## Salmo salar LOC106584198, Uncharacterized protein isoform X1 [A0A1S3PAU2]

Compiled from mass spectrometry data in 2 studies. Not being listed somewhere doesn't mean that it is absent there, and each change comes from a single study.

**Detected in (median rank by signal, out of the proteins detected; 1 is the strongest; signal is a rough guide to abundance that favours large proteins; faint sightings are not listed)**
- pituitary gland | #600 of 9400 (1 study)
- skin mucus | #210 of 860 (1 study)
- telencephalon | #1900 of 9700 (1 study)
- medulla oblongata | #2000 of 9100 (1 study)
- cerebellum | #2200 of 9300 (1 study)
- optic tectum | #2300 of 9400 (1 study)